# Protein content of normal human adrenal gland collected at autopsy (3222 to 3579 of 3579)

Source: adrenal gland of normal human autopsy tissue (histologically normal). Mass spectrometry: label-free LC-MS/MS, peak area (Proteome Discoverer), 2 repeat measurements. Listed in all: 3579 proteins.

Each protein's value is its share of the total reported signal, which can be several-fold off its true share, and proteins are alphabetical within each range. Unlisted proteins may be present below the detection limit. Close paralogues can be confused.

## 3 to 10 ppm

| gene | protein |
| --- | --- |
| AAMP | Angio-associated migratory cell protein |
| ACBD5 | Acyl-CoA-binding domain-containing protein 5 |
| ACTR3B | Actin-related protein 3B |
| ADGRE2 | Adhesion G protein-coupled receptor E2 |
| AGO1 | Protein argonaute-1 |
| ARMCX1 | Armadillo repeat-containing X-linked protein 1 |
| ATPAF1 | ATP synthase mitochondrial F1 complex assembly factor 1 |
| BABAM2 | BRISC and BRCA1-A complex member 2 |
| BCLAF1 | Bcl-2-associated transcription factor 1 |
| CAB39L | Calcium-binding protein 39-like |
| CDC5L | Cell division cycle 5-like protein |
| CIAO2B | Cytosolic iron-sulfur assembly component 2B |
| COMTD1 | Catechol O-methyltransferase domain-containing protein 1 |
| CPD | Carboxypeptidase D |
| CUL4A | Cullin-4A |
| DDR2 | Discoidin domain-containing receptor 2 |
| DHX36 | ATP-dependent DNA/RNA helicase DHX36 |
| DNASE2 | Deoxyribonuclease-2-alpha |
| DTD2 | D-aminoacyl-tRNA deacylase 2 |
| ECM2 | Extracellular matrix protein 2 |
| EMG1 | Ribosomal RNA small subunit methyltransferase NEP1 |
| EPB41L5 | Band 4.1-like protein 5 |
| EXOC3 | Exocyst complex component 3 |
| FAM234A | Protein FAM234A |
| FDX2 | Ferredoxin-2, mitochondrial |
| FHOD1 | FH1/FH2 domain-containing protein 1 |
| FMR1 | Fragile X messenger ribonucleoprotein 1 |
| FXR2 | RNA-binding protein FXR2 |
| GFER | FAD-linked sulfhydryl oxidase ALR |
| GOLGA3 | Golgin subfamily A member 3 |
| GOLGA4 | Golgin subfamily A member 4 |
| GOLGA5 | Golgin subfamily A member 5 |
| GPLD1 | Phosphatidylinositol-glycan-specific phospholipase D |
| GUK1 | Guanylate kinase |
| HK3 | Hexokinase-3 |
| HMOX1 | Heme oxygenase 1 |
| HSCB | Iron-sulfur cluster co-chaperone protein HscB |
| ICAM1 | Intercellular adhesion molecule 1 |
| IFT27 | Intraflagellar transport protein 27 homolog |
| IPO8 | Importin-8 |
| IRF2BPL | Probable E3 ubiquitin-protein ligase IRF2BPL |
| KIF13A | Kinesin-like protein KIF13A |
| KIF15 | Kinesin-like protein KIF15 |
| LPCAT1 | Lysophosphatidylcholine acyltransferase 1 |
| MANBA | Beta-mannosidase |
| MAVS | Mitochondrial antiviral-signaling protein |
| MEAK7 | MTOR-associated protein MEAK7 |
| MMAA | Methylmalonic aciduria type A protein, mitochondrial |
| MPC1 | Mitochondrial pyruvate carrier 1 |
| MRPL28 | Large ribosomal subunit protein bL28m |
| MRPS33 | Small ribosomal subunit protein mS33 |
| MSH2 | DNA mismatch repair protein Msh2 |
| MTA2 | Metastasis-associated protein MTA2 |
| NCAM2 | Neural cell adhesion molecule 2 |
| NISCH | Nischarin |
| NUDCD1 | NudC domain-containing protein 1 |
| NUP35 | Nucleoporin NUP35 |
| OSBPL10 | Oxysterol-binding protein-related protein 10 |
| OSBPL11 | Oxysterol-binding protein-related protein 11 |
| OSGEP | tRNA N6-adenosine threonylcarbamoyltransferase |
| PAM | Peptidyl-glycine alpha-amidating monooxygenase |
| PIGO | GPI ethanolamine phosphate transferase 3, catalytic subunit |
| PLCG1 | 1-phosphatidylinositol 4,5-bisphosphate phosphodiesterase gamma-1 |
| PPP1R37 | Protein phosphatase 1 regulatory subunit 37 |
| PPP4R3A | Serine/threonine-protein phosphatase 4 regulatory subunit 3A |
| PRKG1 | cGMP-dependent protein kinase 1 |
| PRPF31 | U4/U6 small nuclear ribonucleoprotein Prp31 |
| PWP2 | Periodic tryptophan protein 2 homolog |
| PYURF | Protein preY, mitochondrial |
| RAE1 | mRNA export factor RAE1 |
| RBM28 | RNA-binding protein 28 |
| RRM2 | Ribonucleoside-diphosphate reductase subunit M2 |
| SCO2 | Protein SCO2 homolog, mitochondrial |
| SDCBP | Syntenin-1 |
| SIGLEC1 | Sialoadhesin |
| SLK | STE20-like serine/threonine-protein kinase |
| SMCHD1 | Structural maintenance of chromosomes flexible hinge domain-containing protein 1 |
| SP100 | Nuclear autoantigen Sp-100 |
| STAM2 | Signal transducing adapter molecule 2 |
| STK25 | Serine/threonine-protein kinase 25 |
| STK26 | Serine/threonine-protein kinase 26 |
| STK38L | Serine/threonine-protein kinase 38-like |
| STK4 | Serine/threonine-protein kinase 4 |
| SYMPK | Symplekin |
| TAB1 | TGF-beta-activated kinase 1 and MAP3K7-binding protein 1 |
| TBC1D17 | TBC1 domain family member 17 |
| TMED5 | Transmembrane emp24 domain-containing protein 5 |
| TMEM87A | Transmembrane protein 87A |
| TPRG1L | Tumor protein p63-regulated gene 1-like protein |
| TRA2A | Transformer-2 protein homolog alpha |
| TRMT11 | tRNA (guanine(10)-N(2))-methyltransferase TRMT11 |
| UAP1 | UDP-N-acetylhexosamine pyrophosphorylase |
| XPO4 | Exportin-4 |

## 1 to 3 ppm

| gene name | name |
| --- | --- |
| A1CF | APOBEC1 complementation factor |
| ABCC1 | Multidrug resistance-associated protein 1 |
| ABHD6 | Monoacylglycerol lipase ABHD6 |
| ACOX3 | Peroxisomal acyl-coenzyme A oxidase 3 |
| ACP6 | Lysophosphatidic acid phosphatase type 6 |
| ADPRH | ADP-ribosylhydrolase ARH1 |
| AGFG2 | Arf-GAP domain and FG repeat-containing protein 2 |
| AKTIP | AKT-interacting protein |
| ALG5 | Dolichyl-phosphate beta-glucosyltransferase |
| AMPD3 | AMP deaminase 3 |
| ANG | Angiogenin |
| ANKHD1 | Ankyrin repeat and KH domain-containing protein 1 |
| ANO10 | Anoctamin-10 |
| APPL2 | DCC-interacting protein 13-beta |
| ARFGAP2 | ADP-ribosylation factor GTPase-activating protein 2 |
| ARHGEF11 | Rho guanine nucleotide exchange factor 11 |
| ASPSCR1 | Tether containing UBX domain for GLUT4 |
| ATG5 | Autophagy protein 5 |
| ATP5IF1 | ATPase inhibitor, mitochondrial |
| ATRN | Attractin |
| B3GLCT | Beta-1,3-glucosyltransferase |
| CAPN11 | Calpain-11 |
| CAPN5 | Calpain-5 |
| CC2D1A | Coiled-coil and C2 domain-containing protein 1A |
| CCNY | Cyclin-Y |
| CCNYL1 | Cyclin-Y-like protein 1 |
| CD34 | Hematopoietic progenitor cell antigen CD34 |
| CD38 | ADP-ribosyl cyclase/cyclic ADP-ribose hydrolase 1 |
| CD46 | Membrane cofactor protein |
| CDC73 | Parafibromin |
| CEPT1 | Choline/ethanolaminephosphotransferase 1 |
| CETN2 | Centrin-2 |
| CHORDC1 | Cysteine and histidine-rich domain-containing protein 1 |
| CLPX | ATP-dependent clpX-like chaperone, mitochondrial |
| CNDP1 | Beta-Ala-His dipeptidase |
| CNOT7 | CCR4-NOT transcription complex subunit 7 |
| CNOT9 | CCR4-NOT transcription complex subunit 9 |
| COMMD5 | COMM domain-containing protein 5 |
| CPSF1 | Cleavage and polyadenylation specificity factor subunit 1 |
| CPSF3 | Cleavage and polyadenylation specificity factor subunit 3 |
| CSTF2 | Cleavage stimulation factor subunit 2 |
| CTNNBL1 | Beta-catenin-like protein 1 |
| CTPS1 | CTP synthase 1 |
| CWC27 | Spliceosome-associated protein CWC27 homolog |
| DBN1 | Drebrin |
| DCAF8 | DDB1- and CUL4-associated factor 8 |
| DDX18 | ATP-dependent RNA helicase DDX18 |
| DDX42 | ATP-dependent RNA helicase DDX42 |
| DGKA | Diacylglycerol kinase alpha |
| DIP2B | Disco-interacting protein 2 homolog B |
| DIS3 | Exosome complex exonuclease RRP44 |
| DNAJC3 | DnaJ homolog subfamily C member 3 |
| DOCK1 | Dedicator of cytokinesis protein 1 |
| DOCK6 | Dedicator of cytokinesis protein 6 |
| DPP10 | Inactive dipeptidyl peptidase 10 |
| DUSP23 | Dual specificity protein phosphatase 23 |
| ECSIT | Evolutionarily conserved signaling intermediate in Toll pathway, mitochondrial |
| EGFR | Epidermal growth factor receptor |
| EIF1AY | Eukaryotic translation initiation factor 1A, Y-chromosomal |
| ELMO2 | Engulfment and cell motility protein 2 |
| ELOVL1 | Very long chain fatty acid elongase 1 |
| EMILIN2 | EMILIN-2 |
| EML1 | Echinoderm microtubule-associated protein-like 1 |
| ENY2 | Transcription and mRNA export factor ENY2 |
| EPHB4 | Ephrin type-B receptor 4 |
| ERBIN | Erbin |
| EXD2 | Exonuclease 3'-5' domain-containing protein 2 |
| FAM120C | Constitutive coactivator of PPAR-gamma-like protein 2 |
| FARP2 | FERM, ARHGEF and pleckstrin domain-containing protein 2 |
| FBXL20 | F-box/LRR-repeat protein 20 |
| FBXO21 | F-box only protein 21 |
| FHIP2A | FHF complex subunit HOOK interacting protein 2A |
| FKBP10 | Peptidyl-prolyl cis-trans isomerase FKBP10 |
| FLAD1 | FAD synthase |
| FPGT | Fucose-1-phosphate guanylyltransferase |
| FRYL | Protein furry homolog-like |
| FTH1 | Ferritin heavy chain |
| FYCO1 | FYVE and coiled-coil domain-containing protein 1 |
| FYTTD1 | UAP56-interacting factor |
| GALT | Galactose-1-phosphate uridylyltransferase |
| GBF1 | Golgi-specific brefeldin A-resistance guanine nucleotide exchange factor 1 |
| GNG5 | Guanine nucleotide-binding protein G(I)/G(S)/G(O) subunit gamma-5 |
| GTF2E1 | General transcription factor IIE subunit 1 |
| GTPBP4 | GTP-binding protein 4 |
| HDHD5 | Haloacid dehalogenase-like hydrolase domain-containing 5 |
| HR | Lysine-specific demethylase hairless |
| HYPK | Huntingtin-interacting protein K |
| IBA57 | Iron-sulfur cluster assembly factor IBA57, mitochondrial |
| IGF2BP2 | Insulin-like growth factor 2 mRNA-binding protein 2 |
| IGFALS | Insulin-like growth factor-binding protein complex acid labile subunit |
| IGKV1-5 | Immunoglobulin kappa variable 1-5 |
| IK | Protein Red |
| IKBKB | Inhibitor of nuclear factor kappa-B kinase subunit beta |
| INPPL1 | Phosphatidylinositol 3,4,5-trisphosphate 5-phosphatase 2 |
| KCTD14 | BTB/POZ domain-containing protein KCTD14 |
| KIAA1217 | Sickle tail protein homolog |
| KRT23 | Keratin, type I cytoskeletal 23 |
| LARP1B | La-related protein 1B |
| LARP7 | La-related protein 7 |
| LBR | Delta(14)-sterol reductase LBR |
| LMAN2L | VIP36-like protein |
| LMF1 | Lipase maturation factor 1 |
| LPA | Apolipoprotein(a) |
| LRRC8E | Volume-regulated anion channel subunit LRRC8E |
| LRRFIP1 | Leucine-rich repeat flightless-interacting protein 1 |
| LTBP1 | Latent-transforming growth factor beta-binding protein 1 |
| MAP4K4 | Mitogen-activated protein kinase kinase kinase kinase 4 |
| MAPKAPK2 | MAP kinase-activated protein kinase 2 |
| MASP1 | Mannan-binding lectin serine protease 1 |
| MBNL1 | Muscleblind-like protein 1 |
| MDK | Midkine |
| MECR | Enoyl-[acyl-carrier-protein] reductase, mitochondrial |
| MED4 | Mediator of RNA polymerase II transcription subunit 4 |
| MGAT1 | Alpha-1,3-mannosyl-glycoprotein 2-beta-N-acetylglucosaminyltransferase |
| MICAL1 | [F-actin]-monooxygenase MICAL1 |
| MINK1 | Misshapen-like kinase 1 |
| MIOS | GATOR2 complex protein MIOS |
| MPG | DNA-3-methyladenine glycosylase |
| MRPL41 | Large ribosomal subunit protein mL41 |
| MRPL48 | Large ribosomal subunit protein mL48 |
| MRPS35 | Small ribosomal subunit protein mS35 |
| MRPS6 | Small ribosomal subunit protein bS6m |
| MTMR1 | Phosphatidylinositol-3-phosphate phosphatase MTMR1 |
| MTMR12 | Myotubularin-related protein 12 |
| MYBBP1A | Myb-binding protein 1A |
| MYO18A | Unconventional myosin-XVIIIa |
| NES | Nestin |
| NF1 | Neurofibromin |
| NHEJ1 | Non-homologous end-joining factor 1 |
| NOL6 | Nucleolar protein 6 |
| NT5C2 | Cytosolic purine 5'-nucleotidase |
| NT5DC2 | 5'-nucleotidase domain-containing protein 2 |
| NUDT16 | U8 snoRNA-decapping enzyme |
| NUP210 | Nuclear pore membrane glycoprotein 210 |
| NUP88 | Nuclear pore complex protein Nup88 |
| OAS3 | 2'-5'-oligoadenylate synthase 3 |
| OGA | Protein O-GlcNAcase |
| OLFML3 | Olfactomedin-like protein 3 |
| PALMD | Palmdelphin |
| PALS1 | Protein PALS1 |
| PANK4 | 4'-phosphopantetheine phosphatase |
| PARP9 | Protein mono-ADP-ribosyltransferase PARP9 |
| PDK4 | [Pyruvate dehydrogenase (acetyl-transferring)] kinase isozyme 4, mitochondrial |
| PDS5A | Sister chromatid cohesion protein PDS5 homolog A |
| PIGT | GPI-anchor transamidase component PIGT |
| PIGU | GPI-anchor transamidase component PIGU |
| PIK3CA | Phosphatidylinositol 4,5-bisphosphate 3-kinase catalytic subunit alpha isoform |
| PKN1 | Serine/threonine-protein kinase N1 |
| PKN2 | Serine/threonine-protein kinase N2 |
| PKP4 | Plakophilin-4 |
| PLCB3 | 1-phosphatidylinositol 4,5-bisphosphate phosphodiesterase beta-3 |
| PLD1 | Phospholipase D1 |
| PNKP | Bifunctional polynucleotide phosphatase/kinase |
| POFUT2 | GDP-fucose protein O-fucosyltransferase 2 |
| PPIH | Peptidyl-prolyl cis-trans isomerase H |
| PPIP5K1 | Inositol hexakisphosphate and diphosphoinositol-pentakisphosphate kinase 1 |
| PPP4R1 | Serine/threonine-protein phosphatase 4 regulatory subunit 1 |
| PRC1 | Protein regulator of cytokinesis 1 |
| PRPF40A | Pre-mRNA-processing factor 40 homolog A |
| PSMG1 | Proteasome assembly chaperone 1 |
| PTMA | Prothymosin alpha |
| PUS1 | Pseudouridylate synthase 1 homolog |
| PYCARD | Apoptosis-associated speck-like protein containing a CARD |
| QNG1 | Queuosine 5'-phosphate N-glycosylase/hydrolase |
| QRICH1 | Transcriptional regulator QRICH1 |
| RASIP1 | Ras-interacting protein 1 |
| RAVER1 | Ribonucleoprotein PTB-binding 1 |
| RBM17 | Splicing factor 45 |
| RELCH | RAB11-binding protein RELCH |
| RER1 | Protein RER1 |
| RGPD5 | RANBP2-like and GRIP domain-containing protein 5/6 |
| RIGI | Antiviral innate immune response receptor RIG-I |
| RIPK1 | Receptor-interacting serine/threonine-protein kinase 1 |
| RMND1 | Required for meiotic nuclear division protein 1 homolog |
| RPF2 | Ribosome production factor 2 homolog |
| RRP12 | RRP12-like protein |
| SAFB | Scaffold attachment factor B1 |
| SAT2 | Thialysine N-epsilon-acetyltransferase |
| SCYL2 | SCY1-like protein 2 |
| SELENOF | Selenoprotein F |
| SLC27A2 | Long-chain fatty acid transport protein 2 |
| SLFN5 | Schlafen family member 5 |
| SLIT2 | Slit homolog 2 protein |
| SMARCB1 | SWI/SNF-related matrix-associated actin-dependent regulator of chromatin subfamily B member 1 |
| SNX30 | Sorting nexin-30 |
| SP140L | Nuclear body protein SP140-like protein |
| SPG7 | Mitochondrial inner membrane m-AAA protease component paraplegin |
| SPNS1 | Protein spinster homolog 1 |
| SRPX | Sushi repeat-containing protein SRPX |
| STARD9 | StAR-related lipid transfer protein 9 |
| STX18 | Syntaxin-18 |
| SYNE3 | Nesprin-3 |
| SZT2 | KICSTOR complex protein SZT2 |
| TACC2 | Transforming acidic coiled-coil-containing protein 2 |
| TARS3 | Threonine--tRNA ligase 2, cytoplasmic |
| TBC1D24 | TBC1 domain family member 24 |
| TBC1D2B | TBC1 domain family member 2B |
| TBC1D9 | TBC1 domain family member 9 |
| TBL3 | Transducin beta-like protein 3 |
| TCOF1 | Treacle protein |
| TFCP2 | Alpha-globin transcription factor CP2 |
| TGFBRAP1 | Transforming growth factor-beta receptor-associated protein 1 |
| THOP1 | Thimet oligopeptidase |
| THYN1 | Thymocyte nuclear protein 1 |
| TIMM10 | Mitochondrial import inner membrane translocase subunit Tim10 |
| TIPRL | TIP41-like protein |
| TNIK | TRAF2 and NCK-interacting protein kinase |
| TNPO3 | Transportin-3 |
| TOM1L2 | TOM1-like protein 2 |
| TRAF2 | TNF receptor-associated factor 2 |
| TRIP12 | E3 ubiquitin-protein ligase TRIP12 |
| TRMT1 | tRNA (guanine(26)-N(2))-dimethyltransferase |
| TSGA10 | Testis-specific gene 10 protein |
| UBE2Z | Ubiquitin-conjugating enzyme E2 Z |
| USP15 | Ubiquitin carboxyl-terminal hydrolase 15 |
| USP39 | Ubiquitin carboxyl-terminal hydrolase 39 |
| UTP15 | U3 small nucleolar RNA-associated protein 15 homolog |
| UXT | Protein UXT |
| VPS16 | Vacuolar protein sorting-associated protein 16 homolog |
| VPS26C | Vacuolar protein sorting-associated protein 26C |
| VPS33A | Vacuolar protein sorting-associated protein 33A |
| VPS35L | VPS35 endosomal protein-sorting factor-like |
| VPS36 | Vacuolar protein-sorting-associated protein 36 |
| VPS41 | Vacuolar protein sorting-associated protein 41 homolog |
| YAP1 | Transcriptional coactivator YAP1 |
| ZC3H7B | Zinc finger CCCH domain-containing protein 7B |
| ZPR1 | Zinc finger protein ZPR1 |
| ZW10 | Centromere/kinetochore protein zw10 homolog |

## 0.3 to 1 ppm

| gene name | protein name |
| --- | --- |
| AQR | RNA helicase aquarius |
| BSDC1 | BSD domain-containing protein 1 |
| CARTPT | Cocaine- and amphetamine-regulated transcript protein |
| CASP7 | Caspase-7 |
| CFAP45 | Cilia- and flagella-associated protein 45 |
| CPN1 | Carboxypeptidase N catalytic chain |
| DHX38 | Pre-mRNA-splicing factor ATP-dependent RNA helicase PRP16 |
| DNAH8 | Dynein axonemal heavy chain 8 |
| DNAJB14 | DnaJ homolog subfamily B member 14 |
| ELP2 | Elongator complex protein 2 |
| FBXO30 | F-box only protein 30 |
| HEATR1 | HEAT repeat-containing protein 1 |
| IRF2BP2 | Interferon regulatory factor 2-binding protein 2 |
| LARP4B | La-related protein 4B |
| LSM6 | U6 snRNA-associated Sm-like protein LSm6 |
| LTN1 | E3 ubiquitin-protein ligase listerin |
| MAP3K15 | Mitogen-activated protein kinase kinase kinase 15 |
| MEIS1 | Homeobox protein Meis1 |
| MEST | Mesoderm-specific transcript homolog protein |
| MINPP1 | Multiple inositol polyphosphate phosphatase 1 |
| MPHOSPH8 | M-phase phosphoprotein 8 |
| NCOA5 | Nuclear receptor coactivator 5 |
| OCIAD2 | OCIA domain-containing protein 2 |
| ORC4 | Origin recognition complex subunit 4 |
| PARN | Poly(A)-specific ribonuclease PARN |
| PAWR | PRKC apoptosis WT1 regulator protein |
| PENK | Proenkephalin-A |
| PLIN5 | Perilipin-5 |
| PRPF6 | Pre-mRNA-processing factor 6 |
| RARS2 | Probable arginine--tRNA ligase, mitochondrial |
| SRXN1 | Sulfiredoxin-1 |
| STXBP2 | Syntaxin-binding protein 2 |
| TBCEL | Tubulin-specific chaperone cofactor E-like protein |
| TRAPPC12 | Trafficking protein particle complex subunit 12 |
| TTC39A | Tetratricopeptide repeat protein 39A |
| WDR18 | WD repeat-containing protein 18 |

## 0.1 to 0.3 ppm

| gene | name |
| --- | --- |
| TCAF2 | TRPM8 channel-associated factor 2 |